entA 2,3-dihydro-2,3-dihydroxybenzoate dehydrogenase, Escherichia coli

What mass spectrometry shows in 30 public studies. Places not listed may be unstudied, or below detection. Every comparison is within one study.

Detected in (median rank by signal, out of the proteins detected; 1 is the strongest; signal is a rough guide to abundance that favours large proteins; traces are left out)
  cultured cells: #890 of 1800 (21 studies, middle half 470 to 1200)
  cultured cells (Escherichia coli with Escherichia virus T7): #1300 of 2700 (1 study)
  biofilm: #1200 of 2200 (2 studies, 810 to 1600)
  SNU-C5 cells (Homo sapiens with Escherichia coli): #4800 of 9100 (1 study)

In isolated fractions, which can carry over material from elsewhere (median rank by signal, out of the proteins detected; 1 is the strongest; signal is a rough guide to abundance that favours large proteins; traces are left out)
  cultured cells, soluble fraction: #260 of 2100 (1 study)
  cultured cells, insoluble fraction: #380 of 2100 (1 study)
  cultured cells, protein aggregates: #570 of 2400 (1 study)

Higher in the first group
  Escherichia coli K12 cells recovered from titanium discs after 24 h | nanopillar surface NW-850-5 vs smooth titanium control surface | 5x (n=3)
  uropathogenic Escherichia coli CFT073 cells grown in MOPS glucose minimal medium | fur deletion vs wild type, anaerobic growth | 110x (n=3)
  uropathogenic Escherichia coli CFT073 cells grown in MOPS glucose minimal medium | fur ryhB double deletion vs wild type, anaerobic growth | 160x (n=3)
  uropathogenic Escherichia coli CFT073 cells grown in MOPS glucose minimal medium | fur ryhB double deletion vs wild type, aerobic growth | 19x (n=3)
  uropathogenic Escherichia coli CFT073 cells grown in MOPS glucose minimal medium | aerobic vs anaerobic growth, wild type | 10x (n=3); this study has 4 more such comparisons
  Escherichia coli K-12 cells growing in LB | 90 min outgrowth vs stationary phase (0 min) | 3.8x (n=2)
  Escherichia coli K-12 DH5α cells grown in M9LB medium | early stationary phase vs exponential phase | 1.9x (n=3)
  Escherichia coli BW25113 cells grown anaerobically in LB with nitrate | 2,2'-dipyridyl (iron chelation) vs no chelator, in tusA deletion | quantified only in ΔtusA + dipyridyl (n=3)
  Escherichia coli K-12 MG1655 cultures in minimal medium | 0.95 mM glyphosate from start (chronic) vs vehicle control | 1.5x (n=3)
  Escherichia coli BW25113 cells grown in Mueller Hinton broth, exponential phase | tolC ybjP double deletion vs wild type, exponential phase | 2.4x (n=3)
  Escherichia coli BW25113 cells grown in Mueller Hinton broth, stationary phase | tolC ybjP double deletion vs wild type, stationary phase | 3.2x (n=3)
  human SNU-C5 colorectal cancer cells | EPEC-1 TirAA infection (2 h) vs uninfected | 62x (n=2)

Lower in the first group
  Escherichia coli K-12 cells | editing-deficient IleRS vs wild-type IleRS, both with clpB deletion and valine added | 4x (n=4)
  Escherichia coli K-12 cells | editing-deficient IleRS vs wild-type IleRS, both with clpB deletion and norvaline added | 3.6x (n=4)
  Escherichia coli K-12 cells | valine added vs no addition, editing-deficient IleRS with clpB deletion | 3x (n=4)
  Escherichia coli K-12 cells | norvaline added vs no addition, editing-deficient IleRS with clpB deletion | 3.3x (n=4); this study has 2 more such comparisons
  Escherichia coli K-12 DH5α cells grown in M9LB medium | exponential phase vs lag phase | 2.4x (n=3)
  Escherichia coli ATCC 25922 grown to early stationary phase in Mueller-Hinton broth | nitroxoline-resistant mutant M1 vs wild type | 1.7x (n=4)
  Escherichia coli ATCC 25922 grown to early stationary phase in Mueller-Hinton broth | nitroxoline-resistant mutant M7 vs wild type | 2x (n=4)
  Escherichia coli ATCC 25922 grown to early stationary phase in Mueller-Hinton broth | nitroxoline-resistant mutant M10 vs wild type | 3.5x (n=4)
  Escherichia coli ATCC 25922 cells grown in LB to early stationary phase | corramycin (0.125x MIC) vs DMSO | 3.2x (n=4)
  engineered formatotrophic Escherichia coli K4 strains | evolved K4Me1 vs K4e parental strain | 2x (n=3)